ATP5PB (ATP synthase subunit b) in Gallus gallus [A0A8V1A4N7]

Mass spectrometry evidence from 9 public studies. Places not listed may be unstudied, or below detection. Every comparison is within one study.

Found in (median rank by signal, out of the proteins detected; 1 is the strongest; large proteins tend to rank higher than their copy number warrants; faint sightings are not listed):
  liver — rank 190 of 5300 (1 study)
  chondrogenic micromass culture — rank 290 of 5900 (1 study)
  breast muscle — rank 210 of 840 (2 studies, 190 to 240)
  DT40 cells — rank 480 of 4100 (1 study)
  brain — rank 600 of 6300 (1 study)
  midbrain — rank 1200 of 5800 (1 study)
  embryonic fibroblasts — rank 1400 of 2300 (1 study)

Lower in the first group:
  day 6 vs day 1 of chondrogenic culture — chondrogenic micromass cultures from chicken embryonic limb bud chondroprogenitor cells — 3.1x (n=3)

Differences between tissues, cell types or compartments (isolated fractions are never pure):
  migrasomes (trypsin) vs cell body — Gallus gallus embryo cells — 2.7x higher (n=2)